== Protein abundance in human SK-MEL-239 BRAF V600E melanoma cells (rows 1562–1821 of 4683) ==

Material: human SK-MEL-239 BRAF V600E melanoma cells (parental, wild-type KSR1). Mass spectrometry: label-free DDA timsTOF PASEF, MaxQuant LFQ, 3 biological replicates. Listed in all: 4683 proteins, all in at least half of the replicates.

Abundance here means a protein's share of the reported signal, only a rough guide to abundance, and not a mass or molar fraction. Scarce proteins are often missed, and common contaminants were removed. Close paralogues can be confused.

rank	gene name	protein name	share (%)	detected in
1562	PRPF3	U4/U6 small nuclear ribonucleoprotein Prp3	0.011	3/3
1563	PPIH	Peptidyl-prolyl cis-trans isomerase H	0.011	3/3
1564	GFPT1	Glutamine--fructose-6-phosphate aminotransferase [isomerizing] 1	0.011	3/3
1565	INTS15	Integrator complex subunit 15	0.011	2/3
1566	ACAA1	3-ketoacyl-CoA thiolase, peroxisomal	0.011	3/3
1567	LLPH	Protein LLP homolog	0.011	3/3
1568	LTA4H	Leukotriene A-4 hydrolase	0.011	3/3
1569	APEH	Acylamino-acid-releasing enzyme	0.011	3/3
1570	KDM1B	Lysine-specific histone demethylase 2	0.011	2/3
1571	PPP5C	Serine/threonine-protein phosphatase 5	0.011	3/3
1572	NOSIP	Nitric oxide synthase-interacting protein	0.011	3/3
1573	MSH6	DNA mismatch repair protein Msh6	0.011	3/3
1574	CYB5A	Cytochrome b5	0.011	3/3
1575	OTUD6B	Deubiquitinase OTUD6B	0.011	3/3
1576	SF3B6	Splicing factor 3B subunit 6	0.011	3/3
1577	SERPINB1	Leukocyte elastase inhibitor	0.011	3/3
1578	SPC24	Kinetochore protein Spc24	0.011	3/3
1579	GCLM	Glutamate--cysteine ligase regulatory subunit	0.011	3/3
1580	PLSCR1	Phospholipid scramblase 1	0.011	3/3
1581	TRA2A	Transformer-2 protein homolog alpha	0.011	3/3
1582	THOP1	Thimet oligopeptidase	0.011	3/3
1583	OGFOD1	Prolyl 3-hydroxylase OGFOD1	0.011	3/3
1584	HNRNPLL	Heterogeneous nuclear ribonucleoprotein L-like	0.011	3/3
1585	SORT1	Sortilin	0.011	3/3
1586	CYB5R1	NADH-cytochrome b5 reductase 1	0.011	3/3
1587	CELF1	CUGBP Elav-like family member 1	0.011	3/3
1588	NOL6	Nucleolar protein 6	0.011	3/3
1589	ZC3HAV1	Zinc finger CCCH-type antiviral protein 1	0.011	3/3
1590	SPAST	Spastin	0.011	2/3
1591	CTNNB1	Catenin beta-1	0.011	3/3
1592	FIS1	Mitochondrial fission 1 protein	0.011	3/3
1593	SEC61B	Protein transport protein Sec61 subunit beta	0.011	3/3
1594	ATP5F1E/ATP5F1EP2	ATP synthase F(1) complex subunit epsilon, mitochondrial	0.011	3/3
1595	TRIR	Telomerase RNA component interacting RNase	0.011	3/3
1596	MT-ATP8	ATP synthase F(0) complex subunit 8	0.011	3/3
1597	TOM1	Target of Myb1 membrane trafficking protein	0.011	3/3
1598	NOC3L	Nucleolar complex protein 3 homolog	0.011	3/3
1599	NIPSNAP2	Protein NipSnap homolog 2	0.011	3/3
1600	DNAJB11	DnaJ homolog subfamily B member 11	0.011	3/3
1601	NRBP1	Nuclear receptor-binding protein	0.011	3/3
1602	MAK16	Protein MAK16 homolog	0.011	3/3
1603	NUP214	Nuclear pore complex protein Nup214	0.011	3/3
1604	OGT	UDP-N-acetylglucosamine--peptide N-acetylglucosaminyltransferase 110 kDa subunit	0.011	3/3
1605	PNN	Pinin	0.011	3/3
1606	MFGE8	Lactadherin	0.011	3/3
1607	TANC1	Protein TANC1	0.011	3/3
1608	YLPM1	YLP motif-containing protein 1	0.011	3/3
1609	LRRC8D	Volume-regulated anion channel subunit LRRC8D	0.011	3/3
1610	TRIP11	Thyroid receptor-interacting protein 11	0.011	3/3
1611	EIF4E	Eukaryotic translation initiation factor 4E	0.011	3/3
1612	ATP6V1H	V-type proton ATPase subunit H	0.011	3/3
1613	RSRC2	Arginine/serine-rich coiled-coil protein 2	0.011	3/3
1614	UGDH	UDP-glucose 6-dehydrogenase	0.011	3/3
1615	PAFAH1B1	Platelet-activating factor acetylhydrolase IB subunit beta	0.011	3/3
1616	HK2	Hexokinase-2	0.011	3/3
1617	DYNLL2	Dynein light chain 2, cytoplasmic	0.011	3/3
1618	PITPNB	Phosphatidylinositol transfer protein beta isoform	0.011	3/3
1619	CUL2	Cullin-2	0.011	3/3
1620	PPP4C	Serine/threonine-protein phosphatase 4 catalytic subunit	0.011	3/3
1621	PRKACA	cAMP-dependent protein kinase catalytic subunit alpha	0.011	3/3
1622	MFF	Mitochondrial fission factor	0.011	3/3
1623	TNIP1	TNFAIP3-interacting protein 1	0.011	3/3
1624	MRPS25	Small ribosomal subunit protein mS25	0.011	3/3
1625	MRPL3	Large ribosomal subunit protein uL3m	0.011	3/3
1626	AP2A1	AP-2 complex subunit alpha-1	0.011	3/3
1627	CBS	Cystathionine beta-synthase	0.011	3/3
1628	GRHPR	Glyoxylate reductase/hydroxypyruvate reductase	0.011	3/3
1629	NUBP2	Cytosolic Fe-S cluster assembly factor NUBP2	0.011	3/3
1630	RPRD1B	Regulation of nuclear pre-mRNA domain-containing protein 1B	0.011	3/3
1631	DIS3	Exosome complex exonuclease RRP44	0.011	3/3
1632	DIAPH1	Protein diaphanous homolog 1	0.011	3/3
1633	RAD18	E3 ubiquitin-protein ligase RAD18	0.011	3/3
1634	ACADVL	Very long-chain specific acyl-CoA dehydrogenase, mitochondrial	0.011	3/3
1635	ARFGAP3	ADP-ribosylation factor GTPase-activating protein 3	0.011	3/3
1636	FAM3C	Protein FAM3C	0.011	3/3
1637	MAT2B	Methionine adenosyltransferase 2 subunit beta	0.011	3/3
1638	SCOC	Short coiled-coil protein	0.011	3/3
1639	PFDN5	Prefoldin subunit 5	0.011	3/3
1640	NIBAN2	Protein Niban 2	0.011	3/3
1641	MAP7D1	MAP7 domain-containing protein 1	0.011	3/3
1642	UCHL3	Ubiquitin carboxyl-terminal hydrolase isozyme L3	0.011	3/3
1643	ARHGAP35	Rho GTPase-activating protein 35	0.011	3/3
1644	GLOD4	Glyoxalase domain-containing protein 4	0.011	3/3
1645	COMMD4	COMM domain-containing protein 4	0.011	3/3
1646	CD276	CD276 antigen	0.011	3/3
1647	CHP1	Calcineurin B homologous protein 1	0.011	3/3
1648	ANXA11	Annexin A11	0.011	3/3
1649	POP1	Ribonucleases P/MRP protein subunit POP1	0.01	3/3
1650	ACOT9	Acyl-coenzyme A thioesterase 9, mitochondrial	0.01	3/3
1651	PUM3	Pumilio homolog 3	0.01	3/3
1652	SUN2	SUN domain-containing protein 2	0.01	3/3
1653	LACTB2	Endoribonuclease LACTB2	0.01	3/3
1654	MRPS18B	Small ribosomal subunit protein mS40	0.01	3/3
1655	ANP32E	Acidic leucine-rich nuclear phosphoprotein 32 family member E	0.01	3/3
1656	SNRPA1	U2 small nuclear ribonucleoprotein A'	0.01	3/3
1657	TOMM34	Mitochondrial import receptor subunit TOM34	0.01	3/3
1658	NES	Nestin	0.01	3/3
1659	LBR	Delta(14)-sterol reductase LBR	0.01	3/3
1660	ZC3HAV1L	Zinc finger CCCH-type antiviral protein 1-like	0.01	3/3
1661	MLF2	Myeloid leukemia factor 2	0.01	3/3
1662	VRK1	Serine/threonine-protein kinase VRK1	0.01	3/3
1663	RRS1	Ribosome biogenesis regulatory protein homolog	0.01	3/3
1664	CCDC12	Coiled-coil domain-containing protein 12	0.01	3/3
1665	POLD1	DNA polymerase delta catalytic subunit	0.01	3/3
1666	COX7C	Cytochrome c oxidase subunit 7C, mitochondrial	0.01	3/3
1667	TFG	Protein TFG	0.01	3/3
1668	CAPNS1	Calpain small subunit 1	0.01	3/3
1669	DCPS	m7GpppX diphosphatase	0.01	3/3
1670	CARHSP1	Calcium-regulated heat-stable protein 1	0.01	3/3
1671	PAPOLA	Poly(A) polymerase alpha	0.01	3/3
1672	FAM162A	Protein FAM162A	0.01	3/3
1673	MAGT1	Dolichyl-diphosphooligosaccharide--protein glycosyltransferase subunit MAGT1	0.01	3/3
1674	USP39	Ubiquitin carboxyl-terminal hydrolase 39	0.01	3/3
1675	RPS6KA1	Ribosomal protein S6 kinase alpha-1	0.01	3/3
1676	GATAD2A	Transcriptional repressor p66-alpha	0.01	3/3
1677	GRPEL1	GrpE protein homolog 1, mitochondrial	0.01	3/3
1678	CWC15	Spliceosome-associated protein CWC15 homolog	0.01	3/3
1679	CAST	Calpastatin	0.01	3/3
1680	DDX27	Probable ATP-dependent RNA helicase DDX27	0.01	3/3
1681	TMEM109	Voltage-gated monoatomic cation channel TMEM109	0.01	3/3
1682	RAVER1	Ribonucleoprotein PTB-binding 1	0.01	3/3
1683	SCFD1	Sec1 family domain-containing protein 1	0.01	3/3
1684	DECR1	2,4-dienoyl-CoA reductase [(3E)-enoyl-CoA-producing], mitochondrial	0.01	3/3
1685	CBX4	E3 SUMO-protein ligase CBX4	0.01	3/3
1686	NIFK	MKI67 FHA domain-interacting nucleolar phosphoprotein	0.01	3/3
1687	GBE1	1,4-alpha-glucan-branching enzyme	0.01	3/3
1688	WDR91	WD repeat-containing protein 91	0.01	3/3
1689	NEDD4L	E3 ubiquitin-protein ligase NEDD4-like	0.01	3/3
1690	ANK3	Ankyrin-3	0.01	2/3
1691	VAC14	Protein VAC14 homolog	0.01	3/3
1692	UTP14A	U3 small nucleolar RNA-associated protein 14 homolog A	0.01	3/3
1693	VPS28	Vacuolar protein sorting-associated protein 28 homolog	0.01	3/3
1694	NDUFB6	NADH dehydrogenase [ubiquinone] 1 beta subcomplex subunit 6	0.01	3/3
1695	SNX1	Sorting nexin-1	0.01	3/3
1696	ERAP1	Endoplasmic reticulum aminopeptidase 1	0.01	3/3
1697	ZMPSTE24	CAAX prenyl protease 1 homolog	0.01	3/3
1698	SNX4	Sorting nexin-4	0.01	3/3
1699	YTHDF3	YTH domain-containing family protein 3	0.01	3/3
1700	PELP1	Proline-, glutamic acid- and leucine-rich protein 1	0.01	3/3
1701	TMEM205	Transmembrane protein 205	0.01	3/3
1702	TIGAR	Fructose-2,6-bisphosphatase TIGAR	0.01	3/3
1703	AUP1	Lipid droplet-regulating VLDL assembly factor AUP1	0.01	3/3
1704	SNRPB2	U2 small nuclear ribonucleoprotein B''	0.01	3/3
1705	GGH	Gamma-glutamyl hydrolase	0.01	3/3
1706	CAPN2	Calpain-2 catalytic subunit	0.01	3/3
1707	NAB2	NGFI-A-binding protein 2	0.01	3/3
1708	SMCHD1	Structural maintenance of chromosomes flexible hinge domain-containing protein 1	0.01	3/3
1709	LPP	Lipoma-preferred partner	0.01	3/3
1710	ABI2	Abl interactor 2	0.01	3/3
1711	LAMTOR3	Ragulator complex protein LAMTOR3	0.01	3/3
1712	RDH11	Retinol dehydrogenase 11	0.01	3/3
1713	FECH	Ferrochelatase, mitochondrial	0.01	3/3
1714	RFC5	Replication factor C subunit 5	0.01	3/3
1715	PWP1	Periodic tryptophan protein 1 homolog	0.01	3/3
1716	SRP54	Signal recognition particle subunit SRP54	0.01	3/3
1717	GPX4	Phospholipid hydroperoxide glutathione peroxidase GPX4	0.01	3/3
1718	ZNF207	BUB3-interacting and GLEBS motif-containing protein ZNF207	0.01	3/3
1719	PIN1	Peptidyl-prolyl cis-trans isomerase NIMA-interacting 1	0.01	3/3
1720	ATAD3B	ATPase family AAA domain-containing protein 3B	0.01	3/3
1721	CWC22	Pre-mRNA-splicing factor CWC22 homolog	0.01	3/3
1722	AGK	Acylglycerol kinase, mitochondrial	0.01	3/3
1723	IARS1	Isoleucine--tRNA ligase, cytoplasmic	0.01	3/3
1724	YRDC	Threonylcarbamoyl-AMP synthase	0.0099	3/3
1725	CDK11B/CDK11A	Cyclin-dependent kinase 11B	0.0099	3/3
1726	NDUFB5	NADH dehydrogenase [ubiquinone] 1 beta subcomplex subunit 5, mitochondrial	0.0099	3/3
1727	PSIP1	PC4 and SFRS1-interacting protein	0.0099	3/3
1728	RRP9	U3 small nucleolar RNA-interacting protein 2	0.0099	3/3
1729	WASL	Actin nucleation-promoting factor WASL	0.0099	3/3
1730	DUSP3	Dual specificity protein phosphatase 3	0.0099	3/3
1731	UBE2G2	Ubiquitin-conjugating enzyme E2 G2	0.0099	3/3
1732	DPY30	Protein dpy-30 homolog	0.0099	3/3
1733	PEA15	Astrocytic phosphoprotein PEA-15	0.0099	3/3
1734	TMX1	Thioredoxin-related transmembrane protein 1	0.0099	3/3
1735	GSR	Glutathione reductase, mitochondrial	0.0099	3/3
1736	CHLSN	Protein cholesin	0.0099	3/3
1737	GFM1	Elongation factor G, mitochondrial	0.0099	3/3
1738	AAAS	Aladin	0.0098	3/3
1739	NUCB1	Nucleobindin-1	0.0098	3/3
1740	AP3M1	AP-3 complex subunit mu-1	0.0098	3/3
1741	NDUFB10	NADH dehydrogenase [ubiquinone] 1 beta subcomplex subunit 10	0.0098	3/3
1742	LMAN1	Protein ERGIC-53	0.0098	3/3
1743	UTRN	Utrophin	0.0098	3/3
1744	DAB2	Disabled homolog 2	0.0098	3/3
1745	SDF2L1	Stromal cell-derived factor 2-like protein 1	0.0098	3/3
1746	TDRD7	Tudor domain-containing protein 7	0.0098	3/3
1747	PPP2R5C	Serine/threonine-protein phosphatase 2A 56 kDa regulatory subunit gamma isoform	0.0098	3/3
1748	GON7	EKC/KEOPS complex subunit GON7	0.0098	3/3
1749	MTX1	Metaxin-1	0.0097	3/3
1750	LRWD1	Leucine-rich repeat and WD repeat-containing protein 1	0.0097	3/3
1751	MPHOSPH10	U3 small nucleolar ribonucleoprotein protein MPP10	0.0097	3/3
1752	RIMOC1	RAB7A-interacting MON1-CCZ1 complex subunit 1	0.0097	3/3
1753	ECI2	Enoyl-CoA delta isomerase 2	0.0097	3/3
1754	GYS1	Glycogen [starch] synthase, muscle	0.0097	3/3
1755	UBE2O	(E3-independent) E2 ubiquitin-conjugating enzyme	0.0097	3/3
1756	DNAJC3	DnaJ homolog subfamily C member 3	0.0097	3/3
1757	EPS8	Epidermal growth factor receptor kinase substrate 8	0.0097	3/3
1758	RAPH1	Ras-associated and pleckstrin homology domains-containing protein 1	0.0097	3/3
1759	UNC45A	Protein unc-45 homolog A	0.0097	3/3
1760	CUL1	Cullin-1	0.0097	3/3
1761	DDX19B	ATP-dependent RNA helicase DDX19B	0.0097	3/3
1762	NUP43	Nucleoporin Nup43	0.0096	3/3
1763	CBX1	Chromobox protein homolog 1	0.0096	3/3
1764	LZIC	Protein LZIC	0.0096	3/3
1765	PDS5A	Sister chromatid cohesion protein PDS5 homolog A	0.0096	3/3
1766	PPP1CC	Serine/threonine-protein phosphatase PP1-gamma catalytic subunit	0.0096	3/3
1767	PUS7	Pseudouridylate synthase 7 homolog	0.0096	3/3
1768	MITF	Microphthalmia-associated transcription factor	0.0096	3/3
1769	BUD31	Protein BUD31 homolog	0.0096	3/3
1770	STT3A	Dolichyl-diphosphooligosaccharide--protein glycosyltransferase subunit STT3A	0.0096	3/3
1771	PARN	Poly(A)-specific ribonuclease PARN	0.0096	3/3
1772	SMARCAD1	SWI/SNF-related matrix-associated actin-dependent regulator of chromatin subfamily A containing DEAD/H box 1	0.0096	3/3
1773	EIF2B5	Translation initiation factor eIF2B subunit epsilon	0.0096	3/3
1774	PGRMC1	Membrane-associated progesterone receptor component 1	0.0095	3/3
1775	ABHD14B	Putative protein-lysine deacylase ABHD14B	0.0095	3/3
1776	PSMF1	Proteasome inhibitor PI31 subunit	0.0095	3/3
1777	PPA2	Inorganic pyrophosphatase 2, mitochondrial	0.0095	3/3
1778	CLIP2	CAP-Gly domain-containing linker protein 2	0.0095	3/3
1779	CCDC88A	Girdin	0.0095	2/3
1780	DBT	Lipoamide acyltransferase component of branched-chain alpha-keto acid dehydrogenase complex, mitochondrial	0.0095	3/3
1781	ACAA2	3-ketoacyl-CoA thiolase, mitochondrial	0.0095	3/3
1782	CCDC86	Coiled-coil domain-containing protein 86	0.0095	3/3
1783	BAG6	Large proline-rich protein BAG6	0.0095	3/3
1784	POLR2J/POLR2J3/POLR2J2	DNA-directed RNA polymerase II subunit RPB11-a	0.0095	3/3
1785	FKBP15	FK506-binding protein 15	0.0095	3/3
1786	AFG3L2	Mitochondrial inner membrane m-AAA protease component AFG3L2	0.0095	3/3
1787	RBM34	RNA-binding protein 34	0.0095	3/3
1788	PNPT1	Polyribonucleotide nucleotidyltransferase 1, mitochondrial	0.0095	3/3
1789	ENSA	Alpha-endosulfine	0.0095	3/3
1790	KNL1	Outer kinetochore KNL1 complex subunit KNL1	0.0094	2/3
1791	RPS6KA5	Ribosomal protein S6 kinase alpha-5	0.0094	3/3
1792	MRPS2	Small ribosomal subunit protein uS2m	0.0094	3/3
1793	STT3B	Dolichyl-diphosphooligosaccharide--protein glycosyltransferase subunit STT3B	0.0094	3/3
1794	GPX1	Glutathione peroxidase 1	0.0094	3/3
1795	UBXN4	UBX domain-containing protein 4	0.0094	3/3
1796	HTATSF1	17S U2 SnRNP complex component HTATSF1	0.0094	3/3
1797	GTF2F2	General transcription factor IIF subunit 2	0.0094	3/3
1798	NUP153	Nuclear pore complex protein Nup153	0.0094	3/3
1799	TIMM8A	Mitochondrial import inner membrane translocase subunit Tim8 A	0.0094	3/3
1800	GLA	Alpha-galactosidase A	0.0094	3/3
1801	CIP2A	Protein CIP2A	0.0094	3/3
1802	THOC3	THO complex subunit 3	0.0094	3/3
1803	ZFR	Zinc finger RNA-binding protein	0.0094	3/3
1804	DAXX	Death domain-associated protein 6	0.0093	3/3
1805	SRPRB	Signal recognition particle receptor subunit beta	0.0093	3/3
1806	ELAC2	Zinc phosphodiesterase ELAC protein 2	0.0093	3/3
1807	COA3	Cytochrome c oxidase assembly factor 3 homolog, mitochondrial	0.0093	3/3
1808	LSM1	U6 snRNA-associated Sm-like protein LSm1	0.0093	3/3
1809	DHX30	ATP-dependent RNA helicase DHX30	0.0093	3/3
1810	ELOB	Elongin-B	0.0093	3/3
1811	NDC1	Nucleoporin NDC1	0.0093	3/3
1812	IGSF3	Immunoglobulin superfamily member 3	0.0093	3/3
1813	GEMIN5	Gem-associated protein 5	0.0093	3/3
1814	DNTTIP2	Deoxynucleotidyltransferase terminal-interacting protein 2	0.0093	3/3
1815	AFDN	Afadin	0.0093	3/3
1816	NIF3L1	NIF3-like protein 1	0.0093	3/3
1817	UBL5	Ubiquitin-like protein 5	0.0093	3/3
1818	PAF1	RNA polymerase II-associated factor 1 homolog	0.0092	3/3
1819	NOP14	Nucleolar protein 14	0.0092	3/3
1820	DCT	L-dopachrome tautomerase	0.0092	3/3
1821	CZIB	CXXC motif containing zinc binding protein	0.0092	3/3